LP01981p (p24-2) in Drosophila melanogaster

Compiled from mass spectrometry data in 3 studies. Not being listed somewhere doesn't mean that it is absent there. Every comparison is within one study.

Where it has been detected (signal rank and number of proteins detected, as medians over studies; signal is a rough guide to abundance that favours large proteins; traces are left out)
male accessory gland | rank 120 of 1500 (1 study)
female reproductive tract | rank 900 of 1700 (1 study)
whole body | rank 1500 of 3100 (1 study)

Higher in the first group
indirect flight muscles of adult Drosophila melanogaster; salm knockdown vs wild type: 3.1× (n=2)